**RAP2B, member of RAS oncogene family (A0A1D5PR96) in Gallus gallus**

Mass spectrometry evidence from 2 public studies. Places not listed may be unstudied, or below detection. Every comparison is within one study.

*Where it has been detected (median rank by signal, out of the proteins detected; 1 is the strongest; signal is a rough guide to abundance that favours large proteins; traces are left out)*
  midbrain; rank 1900 of 5800 (1 study)

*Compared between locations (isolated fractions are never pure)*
  migrasomes (collagen) vs cell body — Gallus gallus embryo cells — 2.8-fold higher (n=3)
  migrasomes (trypsin) vs cell body — Gallus gallus embryo cells — 2.6-fold higher (n=2)